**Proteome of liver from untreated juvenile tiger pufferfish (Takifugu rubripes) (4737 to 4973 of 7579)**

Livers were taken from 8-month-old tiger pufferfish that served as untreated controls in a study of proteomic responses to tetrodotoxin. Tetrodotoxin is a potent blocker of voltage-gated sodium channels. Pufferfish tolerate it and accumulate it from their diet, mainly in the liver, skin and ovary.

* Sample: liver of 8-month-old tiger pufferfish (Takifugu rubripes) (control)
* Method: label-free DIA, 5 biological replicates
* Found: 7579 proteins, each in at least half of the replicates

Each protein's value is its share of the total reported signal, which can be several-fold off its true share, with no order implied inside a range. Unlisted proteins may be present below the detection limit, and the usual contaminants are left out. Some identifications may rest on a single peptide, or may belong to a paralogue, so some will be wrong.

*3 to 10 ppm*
* A0A3B5K0M0 Sorting nexin N-terminal domain-containing protein
* A0A3B5K116 ubiquitinyl hydrolase 1
* A0A3B5K2T4 Eukaryotic translation initiation factor 5B
* A0A3B5K335 IMS import disulfide relay-system CHCH-CHCH-like Cx9C domain-containing protein
* A0A3B5KBY6 tRNA methyltransferase 10 homolog C
* A0A3B5KH70 N-acetylgalactosaminide beta-1,3-galactosyltransferase
* A0A3B5KKV4 Translation machinery-associated protein 16
* A0A3B5KL31 Oxysterol-binding protein
* A0A674M8N6 Ig-like domain-containing protein
* A0A674MA23 NACHT domain-containing protein
* A0A674MA76 Prolyl 4-hydroxylase subunit alpha-1
* A0A674MB30 NACHT domain-containing protein
* A0A674MBC0 Serine and arginine rich splicing factor 6a
* A0A674MEQ4 alpha-1,2-Mannosidase
* A0A674MFQ1 SIN3 transcription regulator family member Aa
* A0A674MGY3 non-specific serine/threonine protein kinase
* A0A674MH42 Transmembrane protein 209
* A0A674MKF4 Cullin 4B
* A0A674MMD8 Rac family small GTPase 3b
* A0A674MNZ5 Diphthine--ammonia ligase
* A0A674MQN2 ADP-ribosylation factor-related protein 1
* A0A674MR55 Major facilitator superfamily domain containing 8
* A0A674MRX6 NACHT domain-containing protein
* A0A674MTE7 non-specific serine/threonine protein kinase
* A0A674MW92 Glutathione peroxidase
* A0A674MZP1 Ubiquitin carboxyl-terminal hydrolase
* A0A674N1J6 Alpha-1,3-mannosyl-glycoprotein 4-beta-N-acetylglucosaminyltransferase B
* A0A674NFQ6 Connexin 32.3
* A0A674NP61 SEC24 homolog C, COPII coat complex component
* A0A674NRY5 CCHC-type domain-containing protein
* A0A674NVR2 Adenosine deaminase
* A0A674NW99 Arrestin C-terminal-like domain-containing protein
* A0A674NZG6 Transmembrane protein 135
* A0A674P3W1 Arginine-hydroxylase NDUFAF5, mitochondrial
* A0A674P4P3 P-type Cu(+) transporter
* A0A674PBF6 Ceramide-1-phosphate transfer protein
* A0A674PDK9 Coilin p80
* A0A674PF26 Delta-aminolevulinic acid dehydratase
* A0A674PHY7 Aryl hydrocarbon receptor 2
* A0A674PIC4 CDC42 effector protein (Rho GTPase binding) 5
* A0A6D2YA04 Phosphatidylinositol transfer protein alpha isoform
* abracl Costars family protein ABRACL
* ACADSB Short/branched chain specific acyl-CoA dehydrogenase, mitochondrial
* acp5 Tartrate-resistant acid phosphatase type 5
* ADCY6 Adenylate cyclase type 6
* adpgk ADP-dependent glucokinase
* agr2 Anterior gradient 2, protein disulphide isomerase family member
* ankrd46 Ankyrin repeat domain 46
* ARHGAP18 Rho GTPase activating protein 18
* armc8 Armadillo repeat-containing protein 8
* asb8 La-related protein 4-like
* asrgl1 Isoaspartyl peptidase/L-asparaginase
* atp9b Phospholipid-transporting ATPase
* aurkaip1 Small ribosomal subunit protein mS38
* banf1 Barrier to autointegration factor 1
* C17orf27 Ring finger protein 213
* c5h17orf75 Chromosome 5 C17orf75 homolog
* casc3 Protein CASC3
* cbr4 3-ketoacyl-[acyl-carrier-protein] reductase beta subunit
* cc2d1a Coiled-coil and C2 domain containing 1A
* ccdc43 Coiled-coil domain-containing protein 43
* cdc42ep1a CDC42 effector protein (Rho GTPase binding) 1a
* chd1 DNA helicase
* churc1 Protein Churchill
* crtap Cartilage associated protein
* CTBP2 C-terminal binding protein 2a
* ctsh Pro-cathepsin H
* cwc15 CWC15 spliceosome associated protein homolog
* dctn5 Dynactin subunit 5
* DHX29 DEAH (Asp-Glu-Ala-His) box polypeptide 29
* DMXL1 Dmx like 1
* dmxl2 Dmx like 2
* DOCK2 Dedicator of cytokinesis 2
* EIF4E3 Eukaryotic translation initiation factor 4E type 3-like
* exoc6b Exocyst complex component
* fam114a1 Family with sequence similarity 114 member A1
* fam32a Family with sequence similarity 32 member A
* fbp1a Fructose-1,6-bisphosphatase 1
* flt3 receptor protein-tyrosine kinase
* fmnl3 Formin like 3
* GALNT16 Polypeptide N-acetylgalactosaminyltransferase
* GIT2
* gnl1 Guanine nucleotide-binding protein-like 1
* gnl3l G protein nucleolar 3 like
* GRAMD4 GRAM domain-containing protein 4-like
* GUF1 GUF1 homolog, GTPase
* H2S7U6 Immunoglobulin heavy variable 6-1
* H2TAC8 purine-nucleoside phosphorylase
* H2UL01 Acyl-Coenzyme A binding domain containing 3
* H2UN67 Small integral membrane protein 12
* H2UP40 Uncharacterized protein
* H2UYW1 Thyroid hormone receptor interactor 4
* H2V1L6 Nicotinamide riboside kinase 1
* H2V483 GPALPP motifs-containing protein 1
* hspa13 Heat shock 70 kDa protein 13
* IQSEC1 IQ motif and SEC7 domain-containing protein 1
* isca2 Iron-sulfur cluster assembly 2
* ITPR1 Inositol 1,4,5-trisphosphate receptor
* jam2 Junctional adhesion molecule 2
* KANK1 KN motif and ankyrin repeat domains 1
* KLHDC7A Kelch domain containing 7A
* lancl2 LanC like 2
* LARP4B La ribonucleoprotein 4B
* LLGL1 LLGL scribble cell polarity complex component 1
* llph Protein LLP homolog
* LOC101061101 Proto-oncogene c-Rel-like
* LOC101061126 protein-tyrosine-phosphatase
* LOC101061327 Fibrinogen-like protein 1-like protein
* LOC101061335 Bromodomain-containing protein 4-like
* LOC101061899 Clustered mitochondria protein homolog
* LOC101062383 Transducin beta like 1 X-linked receptor 1
* LOC101062446 Interferon-inducible GTPase 5-like
* LOC101062889 Mitochondrial chaperone BCS1
* LOC101063325 phosphatidate phosphatase
* LOC101063371 Ependymin-1-like
* LOC101063386 Bromodomain-containing protein 3
* LOC101063432 Lipocalin-like
* LOC101063872 Transmembrane protein 53-A-like
* LOC101064730 Heat shock 70 kDa protein 12A-like
* LOC101064774 Sestrin-2-like
* LOC101064844 Interferon-induced protein 44-like
* LOC101064990 Titin
* LOC101067043 Ig-like domain-containing protein
* LOC101067398 Transmembrane emp24 domain-containing protein 1
* LOC101067501 Nuclear autoantigenic sperm protein-like
* LOC101067511 Apoptosis regulator BAX-like
* LOC101068908 Tetratricopeptide repeat protein 39A-like
* LOC101069334 Unconventional myosin-If
* LOC101069613 Serine/threonine-protein phosphatase 6 regulatory ankyrin repeat subunit A-like
* LOC101069964 Apoptosis regulator BAX-like
* LOC101070020 Zinc finger CCCH domain-containing protein 11A-like
* LOC101070221 Calcium-binding protein 39-like
* LOC101070508 Elongin-B
* LOC101070521 Dual specificity tyrosine-phosphorylation-regulated kinase 1A
* LOC101072844 Metalloendopeptidase
* LOC101073695 C-type lectin domain family 4 member M-like
* LOC101074083 Tyrosine-protein kinase receptor
* LOC101074400 1-acyl-sn-glycerol-3-phosphate acyltransferase delta
* LOC101075629 Receptor-type tyrosine-protein phosphatase F
* LOC101075827 DNA topoisomerase 2
* LOC101076397 Microfibril-associated glycoprotein 4-like
* LOC101078778 Zinc-binding protein A33-like
* LOC101078784 Bromodomain-containing protein 4-like
* LOC101078992 Ubiquitin-conjugating enzyme E2 variant 3-like
* LOC101079555 Lysine (K)-specific demethylase 4A, genome duplicate a
* LOC101079683 Gastrotropin
* LOC101080109 Interferon regulatory factor 4-like
* LOC105417541 Alpha-1-antiproteinase-like
* LOC105418295 C1q domain-containing protein
* LOC105418635 Uncharacterized LOC105418635
* LOC115246480 Necdin-like 2
* LOC115246798 pancreatic elastase
* LOC115252638 Transmembrane protein 135
* lpgat1 Lysophosphatidylglycerol acyltransferase 1
* lrmp Lymphoid restricted membrane protein
* lrrc8d Leucine rich repeat containing 8 VRAC subunit D
* mazb Si:ch211-166g5.4
* mef2d Myocyte enhancer factor 2D
* mettl26 Methyltransferase-like 26
* mfn1 Mitofusin 1
* MGAT4A Alpha-1,3-mannosyl-glycoprotein 4-beta-N-acetylglucosaminyltransferase A
* mrgbp MRG domain binding protein
* mrpl32 Large ribosomal subunit protein bL32m
* mrpl51 Large ribosomal subunit protein mL51
* mrrf Mitochondrial ribosome recycling factor
* mtif3 Mitochondrial translational initiation factor 3
* MYO18A Myosin XVIIIAa
* NACC2 Nucleus accumbens-associated protein 2
* ndufaf3 NADH:ubiquinone oxidoreductase complex assembly factor
* nedd9 Neural precursor cell expressed, developmentally down-regulated 9
* nhej1 Non-homologous end-joining factor 1
* nop9 NOP9 nucleolar protein
* npm3 Nucleophosmin/nucleoplasmin 3
* nsmce1 Non-structural maintenance of chromosomes element 1 homolog
* otud6b ubiquitinyl hydrolase 1
* pank1 Pantothenate kinase 1
* paxbp1 PAX3 and PAX7 binding protein 1
* pcmtd1 Protein-L-isoaspartate O-methyltransferase domain-containing protein 1
* pdlim4 PDZ and LIM domain protein 4
* phgdh Phosphoglycerate dehydrogenase
* pigk GPI-anchor transamidase
* polr1g CD3e molecule, epsilon associated protein
* pom121 POM121 transmembrane nucleoporin
* pomp Proteasome maturation protein
* ppp4r2 Protein phosphatase 4 regulatory subunit 2
* pym1 PYM homolog 1, exon junction complex associated factor
* QPRT Nicotinate-nucleotide pyrophosphorylase [carboxylating]
* qsox1 Sulfhydryl oxidase
* QTRT2 Queuine tRNA-ribosyltransferase accessory subunit 2
* RAB39B RAB39B, member RAS oncogene family
* rabggtb Geranylgeranyl transferase type-2 subunit beta
* rfc2 Replication factor C subunit 2
* rnaseh2a Ribonuclease
* rnf170 E3 ubiquitin-protein ligase RNF170
* rufy2 RUN and FYVE domain containing 2
* sbno1 Strawberry notch homolog 1
* SCAF4 SR-related CTD associated factor 4
* sde2 Replication stress response regulator SDE2
* sdhaf4 Succinate dehydrogenase assembly factor 4, mitochondrial
* sec22ba Vesicle-trafficking protein SEC22b
* secisbp2 SECIS binding protein 2
* selenok Selenoprotein K
* shoc2 SHOC2 leucine rich repeat scaffold protein
* slc2a11l Solute carrier family 2 member 11, like
* slc30a6 Solute carrier family 30 member 6
* SLC35D1 UDP-glucuronic acid/UDP-N-acetylgalactosamine transporter
* slc40a1 Solute carrier family 40 member
* snx24 Sorting nexin 24
* stx10 Syntaxin 10
* STXBP5 Syntaxin-binding protein 5-like
* taf9 Transcription initiation factor TFIID subunit 9
* tanc1 Tetratricopeptide repeat, ankyrin repeat and coiled-coil containing 1
* tarbp1 TAR (HIV-1) RNA binding protein 1
* tcea1 Transcription elongation factor
* tfdp1 Transcription factor
* THBS1 Thrombospondin 1
* tma7 Translation machinery associated 7 homolog
* TOP3B DNA topoisomerase
* trappc11 Trafficking protein particle complex subunit 11
* triobpb TRIO and F-actin binding protein b
* trmo tRNA methyltransferase O
* trrap Transformation/transcription domain associated protein
* tsr2 Pre-rRNA-processing protein TSR2 homolog
* tsr3 18S rRNA aminocarboxypropyltransferase
* ttc3 RING-type E3 ubiquitin transferase
* TTC7A Tetratricopeptide repeat domain 7A
* txn2 Thioredoxin 2
* UACA Uveal autoantigen with coiled-coil domains and ankyrin repeats
* urb1 URB1 ribosome biogenesis homolog
* usf2 Upstream transcription factor 2, c-fos interacting
* uxt Ubiquitously expressed prefoldin like chaperone
* wdr13 WD repeat domain 13
* WDR59 WD repeat domain 59
* YGHL1 Putative growth hormone like protein-1
* zdhhc13 Palmitoyltransferase
* ZDHHC20 Palmitoyltransferase
* zfand1 Zinc finger AN1-type containing 1